== TransThyretin-Related family domain (ttr-31), Caenorhabditis elegans [Q93805] ==

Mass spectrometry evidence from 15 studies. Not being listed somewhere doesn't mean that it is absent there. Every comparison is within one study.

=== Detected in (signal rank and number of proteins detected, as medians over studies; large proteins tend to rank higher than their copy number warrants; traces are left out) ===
  whole animal  no. 1400 of 4300 (3 studies, 920 to 2800)
  dauer larva  no. 1200 of 3100 (1 study)
  whole body  no. 1500 of 4900 (4 studies, 850 to 2400)
  whole organism  no. 1500 of 4500 (3 studies, 1100 to 3000)
  gonad  no. 1800 of 2700 (1 study)
  larva  no. 2200 of 3300 (1 study)
  young adult  no. 2800 of 4900 (1 study)

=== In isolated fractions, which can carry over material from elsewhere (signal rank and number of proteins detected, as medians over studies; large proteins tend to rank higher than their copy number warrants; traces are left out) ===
  whole-animal lysate, soluble fraction  no. 1000 of 4000 (1 study)

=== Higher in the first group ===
  UV-B (60 mJ/cm2, 6 h) vs mock treatment, in whole L1 larvae of Caenorhabditis elegans (wild type N2): 2-fold (n=5)
  UV-B (60 mJ/cm2, 6 h) vs mock treatment, in whole L1 larvae of Caenorhabditis elegans lin-52(n771) mutants: 1.7-fold (n=5)
  added Hsp17 vs no added chaperone, in soluble fraction of lysate from non-synchronized hsp-17 deletion Caenorhabditis elegans heated at 37 °C: 1.5-fold (n=4)

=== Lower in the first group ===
  L3 larvae (exiting dauer) vs dauer larvae, in whole daf-2(e1370) mutant Caenorhabditis elegans larvae: 5.9-fold (n=3)